## Gid8, GID complex subunit 8 homolog, Rattus norvegicus

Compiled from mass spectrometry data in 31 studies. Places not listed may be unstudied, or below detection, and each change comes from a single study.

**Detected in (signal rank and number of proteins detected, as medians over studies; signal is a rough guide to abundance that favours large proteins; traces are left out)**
- oligodendrocyte precursor cells	no. 1800 of 3400 (1 study)
- testis	no. 2400 of 5600 (1 study)
- thymus	no. 2100 of 3800 (1 study)
- glomerulus	no. 2800 of 6200 (1 study)
- lung	no. 3200 of 7600 (2 studies, 3200 to 3300)
- hippocampus	no. 2600 of 4800 (5 studies, 2200 to 3800)
- astrocytes	no. 2300 of 3700 (1 study)
- PC12 cells	no. 2300 of 3700 (2 studies, 2100 to 2600)
- RCS cells	no. 2200 of 3400 (1 study)
- liver	no. 2300 of 3500 (1 study)
- INS-1 cells	no. 2800 of 5000 (1 study)
- kidney tubules	no. 3200 of 5900 (1 study)
- NR8383 cells	no. 3200 of 6000 (1 study)
- brain	no. 3200 of 5700 (2 studies, 2300 to 4000)
- cardiomyocytes	no. 2700 of 4000 (1 study)
- medial prefrontal cortex	no. 2800 of 4500 (1 study)
- spinal cord	no. 3400 of 6700 (2 studies, 2800 to 4100)
- spermatocytes	no. 2800 of 4300 (1 study)
- spermatids	no. 2800 of 4200 (1 study)
- frontal cortex	no. 3100 of 4800 (1 study)
- Sertoli cells	no. 3000 of 4400 (1 study)
- left atrium	no. 3700 of 5600 (1 study)
- right atrium	no. 3800 of 5700 (1 study)
- bone marrow mesenchymal stromal cells	no. 4300 of 7300 (1 study)
- heart	no. 3900 of 5700 (2 studies, 3100 to 4700)
- kidney	no. 4400 of 6500 (2 studies, 3500 to 5300)
- neurointermediate lobe of pituitary	no. 4800 of 7000 (1 study)

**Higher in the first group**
- doxorubicin vs saline [hearts of young Sprague-Dawley rats, males and females pooled]: quantified only in doxorubicin (n=6)

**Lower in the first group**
- Torin1 vs untreated, Tex264 knockout [rat RCS chondrosarcoma cells]: 1.6-fold (n=4)

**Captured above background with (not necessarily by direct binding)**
- AKAP2 immunoprecipitation vs control IgG [anti-AKAP2 immunoprecipitations from primary rat cardiac fibroblasts]: quantified only in AKAP2 IP (n=3)

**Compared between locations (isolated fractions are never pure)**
- testis vs kidney [Rattus norvegicus]: 2.2-fold higher (n=4)